# Blood plasma proteome of haptoglobin-knockout mice before and 5 days after infection with HpHbR-knockout Trypanosoma brucei brucei [1-140 of 422]

Haptoglobin binds free haemoglobin in the blood, and African trypanosomes can take up the haptoglobin–haemoglobin complex through their HpHbR receptor. Mice lacking haptoglobin (C57BL/6 background) were infected with T. b. brucei that lacked HpHbR. Tail-tip plasma was sampled before infection and 5 days after, around the first parasitaemia peak, and analysed by label-free DIA mass spectrometry.

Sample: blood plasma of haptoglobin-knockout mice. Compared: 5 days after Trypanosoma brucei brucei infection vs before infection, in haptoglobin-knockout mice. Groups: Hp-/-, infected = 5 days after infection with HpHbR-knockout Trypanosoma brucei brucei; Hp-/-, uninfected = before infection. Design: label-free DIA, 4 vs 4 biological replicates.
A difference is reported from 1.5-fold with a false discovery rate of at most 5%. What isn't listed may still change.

Of 1070 proteins tested, 233 were higher and 189 lower in “Hp-/-, infected” than in “Hp-/-, uninfected”.

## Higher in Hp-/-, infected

| symbol | protein name | factor | replicates agreeing |
| --- | --- | --- | --- |
| Saa2 | Serum amyloid A-2 protein | 360x | 3/3 |
| Saa1 | Serum amyloid A-1 protein | 310x | 4/4 |
| Orm2 | Alpha-1-acid glycoprotein 2 | 96x | 4/4 |
| Ckm | Creatine kinase M-type | 71x | 4/4 |
| Mb | Myoglobin | 57x | 4/4 |
| Asl | Argininosuccinate lyase | 39x | 4/4 |
| Gnmt | Glycine N-methyltransferase | 26x | 4/4 |
| Fabp3 | Fatty acid-binding protein, heart | 24x | 4/4 |
| Prg4 | Proteoglycan 4 | 23x | 4/4 |
| Fah | Fumarylacetoacetase | 22x | 4/4 |
| Plod1 | Procollagen-lysine,2-oxoglutarate 5-dioxygenase 1 | 20x | 4/4 |
| Adh1 | Alcohol dehydrogenase 1 | 17x | 4/4 |
| Cd14 | Monocyte differentiation antigen CD14 | 17x | 4/4 |
| Lcn2 | Neutrophil gelatinase-associated lipocalin | 17x | 4/4 |
| Ctrl | Chymopasin | 15x | 4/4 |
| Ifi30 | Gamma-interferon-inducible lysosomal thiol reductase | 15x | 4/4 |
| Ldhb | L-lactate dehydrogenase B chain | 14x | 4/4 |
| Ak1 | Adenylate kinase isoenzyme 1 | 12x | 4/4 |
| Aldob | Fructose-bisphosphate aldolase B | 12x | 4/4 |
| Apcs | Serum amyloid P-component | 12x | 4/4 |
| Sord | Sorbitol dehydrogenase | 10x | 4/4 |
| Got1 | Aspartate aminotransferase, cytoplasmic | 9.9x | 4/4 |
| Aldh1a1 | Aldehyde dehydrogenase 1A1 | 9.3x | 4/4 |
| Ctsc | Dipeptidyl peptidase 1 | 9x | 4/4 |
| Grn | Progranulin | 8.2x | 4/4 |
| Fgl1 | Fibrinogen-like protein 1 | 7.9x | 4/4 |
| Ctrb1 | Chymotrypsinogen B | 7.6x | 4/4 |
| Cela2a | Chymotrypsin-like elastase family member 2A | 7.4x | 4/4 |
| Dnase1 | Deoxyribonuclease-1 | 7.3x | 4/4 |
| Bpgm | Bisphosphoglycerate mutase | 7.2x | 4/4 |
| Mdh1 | Malate dehydrogenase, cytoplasmic | 7.2x | 4/4 |
| Ass1 | Argininosuccinate synthase | 7.2x | 4/4 |
| Nampt | Nicotinamide phosphoribosyltransferase | 7.2x | 4/4 |
| Orm1 | Alpha-1-acid glycoprotein 1 | 7.2x | 4/4 |
| Lbp | Lipopolysaccharide-binding protein | 6.9x | 4/4 |
| Lpl | Lipoprotein lipase | 6.5x | 4/4 |
| Apoa5 | Apolipoprotein A-V | 6.1x | 4/4 |
| Ca1 | Carbonic anhydrase 1 | 6x | 4/4 |
| Il18bp | Interleukin-18-binding protein | 6x | 4/4 |
| Pgm1 | Phosphoglucomutase-1 | 6x | 4/4 |
| Ahcy | Adenosylhomocysteinase | 6x | 4/4 |
| Psap | Prosaposin | 6x | 4/4 |
| Selenbp1 | Methanethiol oxidase | 5.9x | 4/4 |
| Blvrb | Flavin reductase (NADPH) | 5.8x | 4/4 |
| Htra1 | Serine protease HTRA1 | 5.7x | 4/4 |
| Pygm | Glycogen phosphorylase, muscle form | 5.6x | 4/4 |
| Rnase4 | Ribonuclease 4 | 5.5x | 4/4 |
| Ctsd | Cathepsin D | 5.5x | 4/4 |

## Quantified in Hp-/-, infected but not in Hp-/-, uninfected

| gene name | name | replicates detected |
| --- | --- | --- |
| Eno3 | Beta-enolase | 4/4 |
| Saa3 | Serum amyloid A-3 protein | 4/4 |
| Fabp1 | Fatty acid-binding protein, liver | 4/4 |
| Bhmt | Betaine--homocysteine S-methyltransferase 1 | 4/4 |
| Ang | Angiogenin | 4/4 |
| Smoc1 | SPARC-related modular calcium-binding protein 1 | 4/4 |
| Hpd | 4-hydroxyphenylpyruvate dioxygenase | 4/4 |
| Gpd1 | Glycerol-3-phosphate dehydrogenase [NAD(+)], cytoplasmic | 4/4 |
| Fbp1 | Fructose-1,6-bisphosphatase 1 | 4/4 |
| Dnase1l3 | Deoxyribonuclease gamma | 4/4 |
| Mat1a | S-adenosylmethionine synthase isoform type-1 | 4/4 |
| Uroc1 | Urocanate hydratase | 4/4 |
| Eef1a2 | Elongation factor 1-alpha 2 | 4/4 |
| Hgd | Homogentisate 1,2-dioxygenase | 4/4 |
| Pcbd1 | Pterin-4-alpha-carbinolamine dehydratase | 4/4 |
| Acat3 | Acetyl-Coenzyme A acetyltransferase 3 | 4/4 |
| Gbp2 | Guanylate-binding protein 2 | 4/4 |
| Aldh1l1 | Cytosolic 10-formyltetrahydrofolate dehydrogenase | 4/4 |
| Cxcl10 | C-X-C motif chemokine 10 | 4/4 |
| Rgn | Regucalcin | 4/4 |
| Cth | Cystathionine gamma-lyase | 4/4 |
| Lgmn | Legumain | 4/4 |
| Gsta3 | Glutathione S-transferase A3 | 4/4 |
| Pvalb | Parvalbumin alpha | 4/4 |
| Sfrp1 | Secreted frizzled-related protein 1 | 4/4 |
| Ephx2 | Bifunctional epoxide hydrolase 2 | 4/4 |
| Pbld1 | Phenazine biosynthesis-like domain-containing protein 1 | 4/4 |
| Inmt | Indolethylamine N-methyltransferase | 4/4 |
| Cps1 | Carbamoyl-phosphate synthase [ammonia], mitochondrial | 4/4 |
| Cmpk2 | UMP-CMP kinase 2, mitochondrial | 4/4 |
| Kyat3 | Kynurenine--oxoglutarate transaminase 3 | 4/4 |
| Gpt | Alanine aminotransferase 1 | 4/4 |
| Dld | Dihydrolipoyl dehydrogenase, mitochondrial | 4/4 |
| Cpb1 | carboxypeptidase B1 (Tissue) | 4/4 |
| Cops6 | COP9 signalosome complex subunit 6 | 4/4 |
| Ccl9 | C-C motif chemokine 9 | 4/4 |
| Gbp7 | Guanylate-binding protein 7 | 4/4 |
| Amdhd1 | Probable imidazolonepropionase | 4/4 |
| Etfb | Electron transfer flavoprotein subunit beta | 4/4 |
| Dpys | Dihydropyrimidinase | 4/4 |

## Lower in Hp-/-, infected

| symbol | name | factor | replicates agreeing |
| --- | --- | --- | --- |
| Kif5b | Kinesin-1 heavy chain | 41x | 2/2 |
| Col1a2 | Collagen alpha-2(I) chain | 25x | 4/4 |
| Col1a1 | Collagen alpha-1(I) chain | 23x | 4/4 |
| Ppbp | Chemokine subfamily B Cys-X-Cys | 23x | 4/4 |
| Col11a2 | Collagen alpha-2(XI) chain | 13x | 3/3 |
| S100a9 | Protein S100-A9 | 13x | 4/4 |
| Colec10 | Collectin-10 | 12x | 2/2 |
| Ilk | Scaffold protein ILK | 10x | 2/2 |
| Mup10 | Major urinary protein 10 | 9.5x | 4/4 |
| Ctse | Cathepsin E | 8.3x | 3/3 |
| S100a8 | Protein S100-A8 | 8.1x | 4/4 |
| Igfals | Insulin-like growth factor-binding protein complex acid labile subunit | 7.2x | 4/4 |
| Rbp4 | Retinol-binding protein 4 | 7x | 4/4 |
| Reg3g | Regenerating islet-derived protein 3-gamma | 6.8x | 3/3 |
| Rpl31 | Large ribosomal subunit protein eL31 | 6.7x | 2/2 |
| Bgn | Biglycan | 6.6x | 4/4 |
| Mup3 | Major urinary protein 3 | 6.2x | 4/4 |
| Ghr | Growth hormone receptor | 6.1x | 4/4 |
| Tln1 | Talin-1 | 6.1x | 4/4 |
| S100a4 | Protein S100-A4 | 6x | 4/4 |
| Fcn1 | Ficolin-1 | 6x | 4/4 |
| Pf4 | Platelet factor 4 | 6x | 4/4 |
| Mmp2 | 72 kDa type IV collagenase | 5.9x | 4/4 |
| Antxr2 | Anthrax toxin receptor 2 | 5.7x | 3/3 |
| A1bg | Alpha-1B-glycoprotein | 5.5x | 4/4 |
| Tpm4 | Tropomyosin alpha-4 chain | 5.5x | 4/4 |
| Thbs1 | Thrombospondin-1 | 5.3x | 4/4 |
| Lifr | Leukemia inhibitory factor receptor | 5.2x | 4/4 |
| Actn1 | Alpha-actinin-1 | 5x | 4/4 |
| A2m | Alpha-2-macroglobulin-P | 5x | 4/4 |
| Albfm1 | Albumin superfamily member 1 | 5x | 4/4 |
| Anxa5 | Annexin A5 | 5x | 4/4 |
| Chit1 | Chitotriosidase-1 | 4.9x | 3/3 |
| Myh9 | Myosin-9 | 4.7x | 4/4 |
| Cst6 | Cystatin E/M | 4.7x | 4/4 |
| Ttr | Transthyretin | 4.6x | 4/4 |
| F13a1 | Coagulation factor XIII A chain | 4.6x | 4/4 |
| Myl6 | Myosin light polypeptide 6 | 4.5x | 4/4 |
| Col3a1 | Collagen alpha-1(III) chain | 4.4x | 4/4 |
| Islr | Immunoglobulin superfamily containing leucine-rich repeat protein | 4.2x | 4/4 |
| F13b | Coagulation factor XIII B chain | 3.8x | 4/4 |
| Enpp2 | Autotaxin | 3.8x | 4/4 |
| Flna | Filamin-A | 3.8x | 4/4 |
| Vnn1 | Pantetheinase | 3.7x | 4/4 |
| Mgam | Maltase-glucoamylase | 3.7x | 4/4 |
| Capg | Macrophage-capping protein | 3.7x | 4/4 |
| Aldh2 | Aldehyde dehydrogenase, mitochondrial | 3.7x | 4/4 |

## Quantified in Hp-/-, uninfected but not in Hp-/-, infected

| symbol | protein | replicates detected |
| --- | --- | --- |
| Angptl6 | Angiopoietin-related protein 6 | 4/4 |
| Itgb3 | Integrin beta-3 | 4/4 |
| Lims1 | LIM and senescent cell antigen-like-containing domain protein 1 | 4/4 |
| Treml1 | Trem-like transcript 1 protein | 4/4 |
| Aldh3a1 | Aldehyde dehydrogenase, dimeric NADP-preferring | 4/4 |

Serum amyloid A-1 and A-2 and alpha-1-acid glycoprotein 2 rise strongly, showing an acute-phase response even without haptoglobin. Muscle proteins (creatine kinase M, myoglobin, heart fatty acid-binding protein), liver enzymes (argininosuccinate lyase, Gnmt, Bhmt) and pancreatic proteases (chymopasin, chymotrypsinogen B) also appear or rise. This points to tissue leakage during infection, though some muscle protein could come from tissue at the tail-tip sampling site.